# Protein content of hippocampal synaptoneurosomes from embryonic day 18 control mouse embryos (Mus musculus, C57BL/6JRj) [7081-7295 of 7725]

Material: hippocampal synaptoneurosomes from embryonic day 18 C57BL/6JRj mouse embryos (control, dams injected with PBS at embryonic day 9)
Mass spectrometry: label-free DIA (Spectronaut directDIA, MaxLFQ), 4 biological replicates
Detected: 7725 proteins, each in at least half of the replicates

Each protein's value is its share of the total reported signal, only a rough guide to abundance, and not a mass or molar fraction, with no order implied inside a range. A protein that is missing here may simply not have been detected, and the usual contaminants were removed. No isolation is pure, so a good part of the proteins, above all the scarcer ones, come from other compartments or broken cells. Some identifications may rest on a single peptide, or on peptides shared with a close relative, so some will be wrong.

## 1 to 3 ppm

| gene | accession | name | usual location |
| --- | --- | --- | --- |
| Abca9 | Q8K449 | ATP-binding cassette sub-family A member 9 | membrane |
| Acad10 | Q8K370 | Acyl-CoA dehydrogenase family member 10 |  |
| Afg1l | Q3V384 | AFG1-like ATPase | mitochondrion |
| Akr1e2 | Q9DCT1 | 1,5-anhydro-D-fructose reductase | cytoplasm |
| Alg6 | Q3TAE8 | Dolichyl pyrophosphate Man9GlcNAc2 alpha-1,3-glucosyltransferase | endoplasmic reticulum |
| Ampd3 | O08739 | AMP deaminase 3 |  |
| Ap5m1 | Q8BJ63 | AP-5 complex subunit mu-1 | cytoplasm and cytosol |
| Arhgap20 | Q6IFT4 | Rho GTPase-activating protein 20 |  |
| Atxn3 | Q9CVD2 | Ataxin-3 | nucleus and lysosome |
| Axin1 | O35625 | Axin-1 | cytoplasm and nucleus |
| Bod1l | E9Q6J5 | Biorientation of chromosomes in cell division protein 1-like 1 | chromosome |
| Cacna1a | P97445 | Voltage-dependent P/Q-type calcium channel subunit alpha-1A | cell membrane |
| Capn15 | Q9JLG8 | Calpain-15 |  |
| Cc2d2a | Q8CFW7 | Coiled-coil and C2 domain-containing protein 2A | cytoplasm and cytoskeleton |
| Ccdc106 | Q3ULM0 | Coiled-coil domain-containing protein 106 | nucleus |
| Ccnd2 | P30280 | G1/S-specific cyclin-D2 | nucleus and cytoplasm |
| Cdkn1c | P49919 | Cyclin-dependent kinase inhibitor 1C | nucleus |
| Cep135 | Q6P5D4 | Centrosomal protein of 135 kDa | cytoplasm and cytoskeleton |
| Cep295 | Q8BQ48 | Centrosomal protein of 295 kDa | cytoplasm and cytoskeleton |
| Cgn | P59242 | Cingulin | cell junction and tight junction |
| Chuk | Q60680 | Inhibitor of nuclear factor kappa-B kinase subunit alpha | cytoplasm and nucleus |
| Cit | P49025 | Citron Rho-interacting kinase | cytoplasm |
| Cobll1 | Q3UMF0 | Cordon-bleu protein-like 1 |  |
| Cog2 | Q921L5 | Conserved oligomeric Golgi complex subunit 2 | Golgi |
| Coil | Q5SU73 | Coilin | nucleus and cajal body |
| Col4a2 | P08122 | Collagen alpha-2(IV) chain | secreted and extracellular space |
| Commd4 | Q9CQ02 | COMM domain-containing protein 4 | cytoplasm and nucleus |
| Crybb1 | Q9WVJ5 | Beta-crystallin B1 |  |
| Csgalnact2 | Q8C1F4 | Chondroitin sulfate N-acetylgalactosaminyltransferase 2 | Golgi |
| Ctr9 | Q62018 | RNA polymerase-associated protein CTR9 homolog | nucleus |
| Cwc27 | Q3TKY6 | Spliceosome-associated protein CWC27 homolog | nucleus |
| Cxxc1 | Q9CWW7 | CXXC-type zinc finger protein 1 | nucleus |
| Dact1 | Q8R4A3 | Dapper homolog 1 | cytoplasm and nucleus |
| Dcaf1 | Q80TR8 | DDB1- and CUL4-associated factor 1 | cytoplasm and nucleus |
| Dcaf5 | Q80T85 | DDB1- and CUL4-associated factor 5 |  |
| Dcaf6 | Q9DC22 | DDB1- and CUL4-associated factor 6 | nucleus |
| Ddhd2 | Q80Y98 | Triacylglycerol hydrolase DDHD2 | cytoplasm and cytosol |
| Ddx3y | Q62095 | ATP-dependent RNA helicase DDX3Y | cytoplasm and nucleus |
| Ddx51 | Q6P9R1 | ATP-dependent RNA helicase DDX51 | nucleus and nucleolus |
| Ddx54 | Q8K4L0 | ATP-dependent RNA helicase DDX54 | nucleus and nucleolus |
| Dera | Q91YP3 | Deoxyribose-phosphate aldolase | cytoplasm and cytoplasmic granule |
| Dgcr6 | O35347 | Protein DGCR6 |  |
| Dhx32 | Q8BZS9 | Putative pre-mRNA-splicing factor ATP-dependent RNA helicase DHX32 | nucleus and mitochondrion |
| Dnajc25 | A2ALW5 | DnaJ homolog subfamily C member 25 | membrane |
| Emsy | Q8BMB0 | BRCA2-interacting transcriptional repressor EMSY | nucleus |
| Engase | Q8BX80 | Cytosolic endo-beta-N-acetylglucosaminidase | cytoplasm and cytosol |
| Entpd3 | Q8BFW6 | Ectonucleoside triphosphate diphosphohydrolase 3 | cell membrane |
| Ep300 | B2RWS6 | Histone acetyltransferase p300 | cytoplasm and nucleus |
| Epha8 | O09127 | Ephrin type-A receptor 8 | cell membrane and cell projection |
| Ercc2 | O08811 | General transcription and DNA repair factor IIH helicase subunit XPD | nucleus and cytoplasm |
| Ercc5 | P35689 | DNA excision repair protein ERCC-5 | nucleus and chromosome |
| Ero1b | Q8R2E9 | ERO1-like protein beta | endoplasmic reticulum |
| Fam135a | Q6NS59 | Protein FAM135A |  |
| Fam219b | Q14DQ1 | Protein FAM219B |  |
| Fam76a | Q922G2 | Protein FAM76A |  |
| Fbxo25 | Q9D2Y6 | F-box only protein 25 | nucleus |
| Fbxo31 | Q3TQF0 | F-box only protein 31 | cytoplasm and cytoskeleton |
| Fmo5 | P97872 | Flavin-containing monooxygenase 5 | microsome membrane and endoplasmic reticulum |
| Foxo1 | Q9R1E0 | Forkhead box protein O1 | cytoplasm and nucleus |
| Fpgs | P48760 | Folylpolyglutamate synthase, mitochondrial | mitochondrion and cytoplasm |
| Fyb2 | A2A995 | FYN-binding protein 2 | membrane raft |
| G6pc3 | Q6NSQ9 | Glucose-6-phosphatase 3 | endoplasmic reticulum |
| Gabra4 | Q9D6F4 | Gamma-aminobutyric acid receptor subunit alpha-4 | cell membrane and postsynaptic cell membrane |
| Gfod1 | Q3UHD2 | Glucose-fructose oxidoreductase domain-containing protein 1 | secreted |
| Ggcx | Q9QYC7 | Vitamin K-dependent gamma-carboxylase | endoplasmic reticulum |
| Gltp | Q9JL62 | Glycolipid transfer protein | cytoplasm |
| Gmpr | Q9DCZ1 | GMP reductase 1 |  |
| Gnl3 | Q8CI11 | Guanine nucleotide-binding protein-like 3 | nucleus and nucleolus |
| Golph3l | Q8R088 | Golgi phosphoprotein 3-like | Golgi |
| Gpsm2 | Q8VDU0 | G-protein-signaling modulator 2 | cytoplasm and cell cortex |
| Grk5 | Q8VEB1 | G protein-coupled receptor kinase 5 | cytoplasm and nucleus |
| Gtf2h1 | Q9DBA9 | General transcription factor IIH subunit 1 | nucleus |
| Hace1 | Q3U0D9 | E3 ubiquitin-protein ligase HACE1 | Golgi and cytoplasm |
| Hebp1 | Q9R257 | Heme-binding protein 1 | cytoplasm |
| Herpud1 | Q9JJK5 | Homocysteine-responsive endoplasmic reticulum-resident ubiquitin-like domain member 1 protein | endoplasmic reticulum |
| Hirip3 | Q8BLH7 | HIRA-interacting protein 3 | nucleus |
| Hmcn1 | D3YXG0 | Hemicentin-1 | secreted and extracellular space |
| Hopx | Q8R1H0 | Homeodomain-only protein | nucleus and cytoplasm |
| Hspa12b | Q9CZJ2 | Heat shock 70 kDa protein 12B |  |
| Ifrd1 | P19182 | Interferon-related developmental regulator 1 |  |
| Ift20 | Q61025 | Intraflagellar transport protein 20 homolog | Golgi and cytoplasm |
| Igkc | P01837 | Immunoglobulin kappa constant |  |
| Igsf11 | P0C673 | Immunoglobulin superfamily member 11 | cell membrane |
| Ikbkg | O88522 | NF-kappa-B essential modulator | cytoplasm and nucleus |
| Itga7 | Q61738 | Integrin alpha-7 | membrane |
| Itgb4 | A2A863 | Integrin beta-4 | cell membrane and cell junction |
| Jcad | Q5DTX6 | Junctional cadherin 5-associated protein | cell junction and adherens junction |
| Kcna4 | Q61423 | Potassium voltage-gated channel subfamily A member 4 | cell membrane and cell projection |
| Kcnh7 | Q9ER47 | Voltage-gated inwardly rectifying potassium channel KCNH7 | cell membrane |
| Kdm4b | Q91VY5 | Lysine-specific demethylase 4B | nucleus |
| Kiaa0753 | Q6A000 | Protein moonraker | cytoplasm and cytoskeleton |
| Kif13a | Q9EQW7 | Kinesin-like protein KIF13A | Golgi and cytoplasm |
| Kif15 | Q6P9L6 | Kinesin-like protein KIF15 | cytoplasm and cytoskeleton |
| Kif17 | Q99PW8 | Kinesin-like protein KIF17 | cytoplasm and cytoskeleton |
| Kif4 | P33174 | Chromosome-associated kinesin KIF4 | nucleus and chromosome |
| Kif7 | B7ZNG0 | Kinesin-like protein KIF7 | cell projection and cilium |
| Klhl3 | E0CZ16 | Kelch-like protein 3 | cytoplasm and cytosol |
| Krr1 | Q8BGA5 | KRR1 small subunit processome component homolog | nucleus and nucleolus |
| L3mbtl3 | Q8BLB7 | Lethal(3)malignant brain tumor-like protein 3 | nucleus |
| Lama2 | Q60675 | Laminin subunit alpha-2 | secreted and extracellular space |
| Lancl3 | Q8CD19 | LanC-like protein 3 |  |
| Lbh | Q9CX60 | Protein LBH | nucleus and cytoplasm |
| Lrp2 | A2ARV4 | Low-density lipoprotein receptor-related protein 2 | apical cell membrane and endosome lumen |
| Lrrc41 | Q8K1C9 | Leucine-rich repeat-containing protein 41 |  |
| Lysmd3 | Q99LE3 | LysM and putative peptidoglycan-binding domain-containing protein 3 | cell membrane and Golgi |
| Man2b2 | O54782 | Epididymis-specific alpha-mannosidase | secreted |
| Map3k20 | Q9ESL4 | Mitogen-activated protein kinase kinase kinase 20 | cytoplasm and nucleus |
| Marf1 | Q8BJ34 | Meiosis regulator and mRNA stability factor 1 | peroxisome |
| Mbtd1 | Q6P5G3 | MBT domain-containing protein 1 | nucleus and chromosome |
| Med12 | A2AGH6 | Mediator of RNA polymerase II transcription subunit 12 | nucleus |
| Med15 | Q924H2 | Mediator of RNA polymerase II transcription subunit 15 | cytoplasm and nucleus |
| Med29 | Q9DB91 | Mediator of RNA polymerase II transcription subunit 29 | nucleus |
| Mfsd2a | Q9DA75 | Sodium-dependent lysophosphatidylcholine symporter 1 | cell membrane and endoplasmic reticulum |
| Micall2 | Q3TN34 | MICAL-like protein 2 | cell membrane and cell junction |
| Mlx | O08609 | Max-like protein X | cytoplasm and nucleus |
| Mre11 | Q61216 | Double-strand break repair protein MRE11 | nucleus and chromosome |
| Mrs2 | Q5NCE8 | Magnesium transporter MRS2 homolog, mitochondrial | mitochondrion |
| Myo1e | E9Q634 | Unconventional myosin-Ie | cytoplasm and cell junction |
| N4bp1 | Q6A037 | NEDD4-binding protein 1 | cytoplasm and cytosol |
| Nagpa | Q8BJ48 | N-acetylglucosamine-1-phosphodiester alpha-N-acetylglucosaminidase | Golgi |
| Ncoa3 | O09000 | Nuclear receptor coactivator 3 | cytoplasm and nucleus |
| Nfatc2ip | O09130 | NFATC2-interacting protein | nucleus and cytoplasm |
| Nfrkb | Q6PIJ4 | Nuclear factor related to kappa-B-binding protein | nucleus |
| Nmd3 | Q99L48 | 60S ribosomal export protein NMD3 | cytoplasm and nucleus |
| Nr2c2 | P49117 | Nuclear receptor subfamily 2 group C member 2 | nucleus |
| Nrsn1 | P97799 | Neurensin-1 | membrane and cell projection |
| Nsd1 | O88491 | Histone-lysine N-methyltransferase, H3 lysine-36 specific | nucleus and chromosome |
| Ntan1 | Q64311 | Protein N-terminal asparagine amidohydrolase | cytoplasm |
| Ntsr1 | O88319 | Neurotensin receptor type 1 | cell membrane and membrane raft |
| Nudt17 | Q9CWD3 | m7GpppN-mRNA hydrolase NUDT17 |  |
| Osbp2 | Q5QNQ6 | Oxysterol-binding protein 2 | membrane and cytoplasmic vesicle |
| Oxr1 | Q4KMM3 | Oxidation resistance protein 1 | mitochondrion and nucleus |
| Parg | O88622 | Poly(ADP-ribose) glycohydrolase | nucleus |
| Pawr | Q925B0 | PRKC apoptosis WT1 regulator protein | cytoplasm and nucleus |
| Pcdhb18 | Q91Y02 | Protocadherin beta-18 | cell membrane |
| PcgF3 | Q8BTQ0 | Polycomb group RING finger protein 3 | nucleus and nucleoplasm |
| Pcmtd2 | Q8BHD8 | Protein-L-isoaspartate O-methyltransferase domain-containing protein 2 | cytoplasm |
| Phlda1 | Q62392 | Pleckstrin homology-like domain family A member 1 | cytoplasm and cytoplasmic vesicle |
| Pigm | Q8C2R7 | GPI alpha-1,4-mannosyltransferase I, catalytic subunit | endoplasmic reticulum |
| Pik3cd | O35904 | Phosphatidylinositol 4,5-bisphosphate 3-kinase catalytic subunit delta isoform | cytoplasm |
| Pik3r3 | Q64143 | Phosphatidylinositol 3-kinase regulatory subunit gamma |  |
| Pop4 | Q9CR08 | Ribonuclease P protein subunit p29 | nucleus and nucleolus |
| Ppic | P30412 | Peptidyl-prolyl cis-trans isomerase C | cytoplasm |
| Ppp1r1b | Q60829 | Protein phosphatase 1 regulatory subunit 1B | cytoplasm |
| Prelid3a | Q8VE85 | PRELI domain containing protein 3A | mitochondrion |
| Prex2 | Q3LAC4 | Phosphatidylinositol 3,4,5-trisphosphate-dependent Rac exchanger 2 protein |  |
| Prim1 | P20664 | DNA primase small subunit |  |
| Q5XFZ0 | Q5XFZ0 | UPF0711 protein C18orf21 homolog |  |
| Qtrt2 | B8ZXI1 | Queuine tRNA-ribosyltransferase accessory subunit 2 | cytoplasm and mitochondrion |
| Rad50 | P70388 | DNA repair protein RAD50 | nucleus and chromosome |
| Raly | Q64012 | RNA-binding protein Raly | nucleus |
| Rbbp9 | O88851 | Serine hydrolase RBBP9 |  |
| Rc3h1 | Q4VGL6 | Roquin-1 | cytoplasm and p-body |
| Rce1 | P57791 | CAAX prenyl protease 2 | endoplasmic reticulum |
| Rcor3 | Q6PGA0 | REST corepressor 3 | nucleus |
| Rhbdd3 | Q8BP97 | Rhomboid domain-containing protein 3 | membrane |
| Ric3 | Q8BPM6 | Protein RIC-3 | endoplasmic reticulum |
| Rpgr | Q9R0X5 | X-linked retinitis pigmentosa GTPase regulator | Golgi and cytoplasm |
| Samd4a | Q8CBY1 | Protein Smaug homolog 1 | cytoplasm and cell projection |
| Sar1a | P36536 | Small COPII coat GTPase SAR1A | endoplasmic reticulum and Golgi |
| Scaf1 | Q5U4C3 | Splicing factor, arginine/serine-rich 19 | nucleus |
| Sema6c | Q9WTM3 | Semaphorin-6C | cell membrane |
| Sgsm2 | Q80U12 | Small G protein signaling modulator 2 | cytoplasm and melanosome |
| Shank3 | Q4ACU6 | SH3 and multiple ankyrin repeat domains protein 3 | cytoplasm and synapse |
| Shd | O88834 | SH2 domain-containing adapter protein D |  |
| Shprh | Q7TPQ3 | E3 ubiquitin-protein ligase SHPRH |  |
| Sirt1 | Q923E4 | NAD-dependent protein deacetylase sirtuin-1 | nucleus and pml body |
| Ski | Q60698 | Ski oncogene | nucleus |
| Slc10a7 | Q5PT53 | Sodium/bile acid cotransporter 7 | cell membrane and endoplasmic reticulum |
| Slc36a4 | Q8CH36 | Neutral amino acid uniporter 4 | lysosome |
| Slc39a12 | Q5FWH7 | Zinc transporter ZIP12 | membrane |
| Slc66a2 | Q80XM9 | Solute carrier family 66 member 2 | membrane |
| Smarcal1 | Q8BJL0 | SWI/SNF-related matrix-associated actin-dependent regulator of chromatin subfamily A-like protein 1 | nucleus |
| Smpdl3a | P70158 | Cyclic GMP-AMP phosphodiesterase SMPDL3A | secreted |
| Sntb1 | Q99L88 | Beta-1-syntrophin | cell membrane and sarcolemma |
| Socs2 | O35717 | Suppressor of cytokine signaling 2 | cytoplasm |
| Sox11 | Q7M6Y2 | Transcription factor SOX-11 | nucleus |
| Spata13 | Q5DU57 | Spermatogenesis-associated protein 13 | cytoplasm and cell projection |
| Spry4 | Q9WTP2 | Protein sprouty homolog 4 | cytoplasm and cell projection |
| Srek1ip1 | Q4V9W2 | Protein SREK1IP1 |  |
| Svil | Q8K4L3 | Supervillin | cell membrane and cytoplasm |
| Syt13 | Q9EQT6 | Synaptotagmin-13 | cytoplasmic vesicle membrane |
| Tbc1d23 | Q8K0F1 | TBC1 domain family member 23 | Golgi and cytoplasmic vesicle |
| Tbc1d2b | Q3U0J8 | TBC1 domain family member 2B | early endosome |
| Tbl1xr1 | Q8BHJ5 | F-box-like/WD repeat-containing protein TBL1XR1 | nucleus |
| Tcf20 | Q9EPQ8 | Transcription factor 20 | nucleus |
| Tex30 | Q3TUU5 | Testis-expressed protein 30 |  |
| Tfpt | Q3U1J1 | TCF3 fusion partner homolog | nucleus |
| Thbs1 | P35441 | Thrombospondin-1 | secreted and cell surface |
| Tiam1 | Q60610 | Rho guanine nucleotide exchange factor TIAM1 | cell junction and cell membrane |
| Tmem127 | Q8BGP5 | Transmembrane protein 127 | cell membrane and cytoplasm |
| Tp53i13 | Q5F267 | Tumor protein p53-inducible protein 13 | cell membrane and cytoplasm |
| Trim33 | Q99PP7 | E3 ubiquitin-protein ligase TRIM33 | nucleus |
| Trim41 | Q5NCC3 | E3 ubiquitin-protein ligase TRIM41 | cytoplasm and nucleus |
| Ttc27 | Q8CD92 | Tetratricopeptide repeat protein 27 |  |
| Tubgcp5 | Q8BKN5 | Gamma-tubulin complex component 5 | cytoplasm and cytoskeleton |
| Ubn1 | Q4G0F8 | Ubinuclein-1 | nucleus and nucleoplasm |
| Unc50 | Q9CQ61 | Protein unc-50 homolog | nucleus and Golgi |
| Urgcp | Q5NCI0 | Up-regulator of cell proliferation | cytoplasm and nucleus |
| Usp3 | Q91W36 | Ubiquitin carboxyl-terminal hydrolase 3 | nucleus and cytoplasm |
| Usp6nl | Q80XC3 | USP6 N-terminal-like protein | Golgi and cytoplasmic vesicle |
| Utp15 | Q8C7V3 | U3 small nucleolar RNA-associated protein 15 homolog | nucleus and nucleolus |
| Utp25 | Q8BTT6 | U3 small nucleolar RNA-associated protein 25 homolog | nucleus and nucleolus |
| Utp4 | Q8R2N2 | U3 small nucleolar RNA-associated protein 4 homolog | nucleus and nucleolus |
| Vps37a | Q8CHS8 | Vacuolar protein sorting-associated protein 37A | late endosome membrane and nucleus |
| Vwa1 | Q8R2Z5 | von Willebrand factor A domain-containing protein 1 | secreted and extracellular space |
| Wbp1l | Q8BGW2 | WW domain binding protein 1-like | membrane |
| Xylt1 | Q811B1 | Xylosyltransferase 1 | Golgi |
| Yeats2 | Q3TUF7 | YEATS domain-containing protein 2 | nucleus |
| Zbtb14 | Q08376 | Zinc finger and BTB domain-containing protein 14 | nucleus |
| Zfp14/Zfp82 | P10755 | Zinc finger protein 14 | nucleus |
| Znf106 | O88466 | Zinc finger protein 106 | nucleus and nucleolus |
| Znf12 | Q7TSI0 | Zinc finger protein 12 | nucleus |
| Znf316 | Q6PGE4 | Zinc finger protein 316 | nucleus |
| Znf318 | Q99PP2 | Zinc finger protein 318 | nucleus |